== MRP4, Small ribosomal subunit protein uS2m, Saccharomyces cerevisiae [P32902] ==

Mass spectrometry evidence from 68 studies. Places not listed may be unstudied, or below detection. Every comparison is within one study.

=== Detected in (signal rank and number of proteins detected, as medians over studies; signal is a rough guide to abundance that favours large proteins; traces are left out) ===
colonies  rank 1100 of 2500 (1 study)
meiotic cells  rank 1200 of 2600 (1 study)
cultured cells  rank 1500 of 3500 (55 studies, middle half 1300 to 1800)

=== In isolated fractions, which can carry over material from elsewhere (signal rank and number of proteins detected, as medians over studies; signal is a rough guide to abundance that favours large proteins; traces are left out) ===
cultured cells, mitochondria  rank 240 of 2000 (6 studies, 79 to 500)
cultured cells, vacuoles  rank 380 of 2100 (1 study)
cultured cells, 3,000 g pellet  rank 590 of 3900 (1 study)
cultured cells, 1,000 g pellet  rank 720 of 3900 (1 study)
cultured cells, ribosomes  rank 540 of 1900 (1 study)
cultured cells, chromatin  rank 1000 of 4000 (1 study)

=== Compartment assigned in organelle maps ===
mitochondrion  yeast cells

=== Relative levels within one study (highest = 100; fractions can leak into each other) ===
fractions of cultured cells: 3,000 g pellet 100, 1,000 g pellet 76, 6,000 g pellet 22, 12,000 g pellet 1

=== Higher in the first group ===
42 °C for 60 min vs 25 °C, wild type [Saccharomyces cerevisiae cells]: 2.3x (n=3)
10 mM 3-AT (15 min) vs untreated, monosome fraction [sucrose gradient fractions of formaldehyde-crosslinked cytoplasmic extracts from Saccharomyces cerevisiae BY4741 cells]: 3.4x (n=4)
ethanol vs glucose as carbon source, wild type [Saccharomyces cerevisiae cells]: 1.9x (n=4)
oleate vs glucose as carbon source [whole cells of Saccharomyces cerevisiae strain BY4741]: 1.5x (n=4)

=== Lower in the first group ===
46 °C for 30 min vs 25 °C [soluble fraction of Saccharomyces cerevisiae cultures]: quantified only in 25 °C (n=3)
nitrogen limitation (C/N 50) vs carbon limitation [Saccharomyces cerevisiae chemostat cultures at dilution rate 0.2 per hour]: 1.3x (n=2)
ups1Δ vs wild type [Saccharomyces cerevisiae cells grown in synthetic complete glucose medium]: 2x (n=4)
PAN3 deletion vs wild type [Saccharomyces cerevisiae cells]: 1.5x (n=4)
37 °C vs 23 °C in wild type [mitochondria isolated from Saccharomyces cerevisiae YPH499 cells]: 1.8x (n=4)